## A8K4M5 (Cyclin-T1), Homo sapiens

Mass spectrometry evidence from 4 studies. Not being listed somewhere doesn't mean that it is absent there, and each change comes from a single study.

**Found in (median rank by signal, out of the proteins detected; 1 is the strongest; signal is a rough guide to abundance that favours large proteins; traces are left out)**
AML cells; #2600 of 5700 (1 study)
T2 cells; #2500 of 4700 (1 study)
THP-1 cells; #3300 of 4800 (1 study)
T24 cells; #3800 of 5700 (1 study)